# Lnpk, Endoplasmic reticulum junction formation protein lunapark in Rattus norvegicus [A0JN29]

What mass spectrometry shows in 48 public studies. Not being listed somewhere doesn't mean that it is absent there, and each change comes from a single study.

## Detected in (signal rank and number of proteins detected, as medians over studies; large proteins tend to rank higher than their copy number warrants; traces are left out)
* blood | no. 280 of 1400 (1 study)
* cerebellar white matter | no. 1100 of 4900 (1 study)
* cerebellum molecular layer | no. 1200 of 5100 (1 study)
* NR8383 cells | no. 1300 of 6000 (1 study)
* tibialis anterior muscle | no. 440 of 640 (1 study)
* spermatocytes | no. 1200 of 4300 (1 study)
* spermatids | no. 1200 of 4200 (1 study)
* cardiac fibroblasts | no. 1000 of 2800 (1 study)
* PC12 cells | no. 1200 of 3600 (1 study)
* bone marrow mesenchymal stromal cells | no. 1800 of 7300 (1 study)
* testis | no. 1800 of 5600 (1 study)
* hippocampus | no. 1600 of 4800 (7 studies, 1200 to 2100)
* cultured neuronal cells | no. 2100 of 6300 (1 study)
* frontal cortex | no. 2100 of 5800 (2 studies)
* liver | no. 1800 of 3900 (2 studies, 1100 to 2500)
* heart primordium | no. 2500 of 7200 (1 study)
* skeletal muscle | no. 1700 of 3400 (1 study)
* neurointermediate lobe of pituitary | no. 2500 of 7000 (1 study)
* medial amygdala | no. 2000 of 4500 (1 study)
* spinal cord | no. 2500 of 6700 (2 studies, 2200 to 2800)
* heart left ventricle | no. 1800 of 3600 (2 studies, 1700 to 1900)
* nucleus accumbens | no. 2400 of 5900 (2 studies, 1700 to 3000)
* primitive heart tube | no. 2600 of 7100 (1 study)
* prostate | no. 1900 of 3900 (1 study)
* atrial cardiomyocytes | no. 2100 of 4400 (1 study)
* heart | no. 2200 of 4600 (3 studies, 2100 to 2600)
* submandibular gland | no. 2200 of 4700 (1 study)
* left ventricle | no. 2400 of 5400 (1 study)
* Sertoli cells | no. 2200 of 4400 (1 study)
* brain | no. 2200 of 3900 (3 studies, 2100 to 2300)
* cortical neurons | no. 2400 of 4700 (1 study)
* right atrium | no. 2900 of 5700 (1 study)
* right ventricle | no. 2800 of 5300 (1 study)
* cardiomyocytes | no. 2400 of 4000 (1 study)
* left atrium | no. 2900 of 5600 (1 study)
* neocortex | no. 2300 of 3300 (1 study)
* medial prefrontal cortex | no. 3000 of 4500 (1 study)
* INS-1 cells | no. 3200 of 5000 (1 study)
* INS-1E cells | no. 4800 of 10000 (1 study)
* glomerulus | no. 4100 of 6200 (1 study)

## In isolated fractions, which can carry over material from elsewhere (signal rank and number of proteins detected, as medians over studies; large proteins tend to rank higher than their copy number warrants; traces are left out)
* brain, synaptic vesicles | no. 490 of 3200 (1 study)
* hippocampus, synaptoneurosomes | no. 1100 of 3800 (1 study)
* frontal cortex, synaptosomes | no. 1800 of 6700 (1 study)

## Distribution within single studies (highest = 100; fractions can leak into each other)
* testis 100, skeletal muscle 86, lung 27, kidney 14
* fractions of INS-1E cells: membranes 100, whole 50, nucleus 26, cytoplasm 4

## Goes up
* bile acid diet (1% w/w, 10 days) vs control diet — colonic epithelial cells isolated from male Wistar Munich rats — 1.3× (n=5)

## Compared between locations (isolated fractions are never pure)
* cardiac fibroblasts vs cardiomyocytes — Rattus norvegicus — 3.2× higher (n=3)
* cytoplasm vs total lysate — Rattus norvegicus INS-1E cells — 21× lower (n=3)
* membrane fraction vs total lysate — Rattus norvegicus INS-1E cells — 1.6× higher (n=3)
* nucleus vs total lysate — Rattus norvegicus INS-1E cells — 2× lower (n=3)
* leg muscle vs kidney — Rattus norvegicus — 6.5× higher (n=4)
* testis vs kidney — Rattus norvegicus — 7.1× higher (n=4)